== Compounds identified by LC-MS/MS in pooled tissues of the stonecrop Sedum alfredii ==

Sedum alfredii is a stonecrop of the Crassulaceae, known for accumulating zinc and cadmium in its shoots. Material from several tissues was combined and analysed by liquid chromatography with tandem mass spectrometry to build a reference spectral library. The compounds were named by matching fragment spectra to libraries, so the list is a qualitative inventory, not a measure of amounts.

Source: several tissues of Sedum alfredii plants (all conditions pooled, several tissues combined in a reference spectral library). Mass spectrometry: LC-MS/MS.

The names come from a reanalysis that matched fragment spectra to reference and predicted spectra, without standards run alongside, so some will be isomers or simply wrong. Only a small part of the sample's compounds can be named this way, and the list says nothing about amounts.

- 2-Isopropylmalic acid
- 4-Oxododecanedioic acid
- 5'-Methylthioadenosine
- Adenine
- Asp-Phe
- Asparaginyl-phenylalanine
- Choline
- Citric acid
- Feruloyl malate
- Glutamine
- Guanine
- Guanosine
- Isoschaftoside
- Jasmonic acid
- Loliolide
- Malic acid
- N-Acetylphenylalanine
- N-Acetyltryptophan
- Nicotinamide riboside
- Pantothenic acid
- Phenylalanine
- Riboflavin
- Sebacic acid
- Tryptophan
- Undecanedioic acid
- Vicenin 2

The list spans primary metabolism (the tricarboxylic acid cycle intermediates citric and malic acid, amino acids, nucleobases and nucleosides, and vitamins such as riboflavin and pantothenic acid) and specialised plant products, including the flavone C-glycosides vicenin 2 and isoschaftoside, feruloyl malate, the hormone jasmonic acid and the carotenoid-derived lactone loliolide. Malic and citric acid are worth noting because organic acids are thought to help bind metals in hyperaccumulating plants. Names come from library matching alone, so closely related compounds, such as the dipeptides aspartyl- and asparaginyl-phenylalanine, may not be distinguished reliably.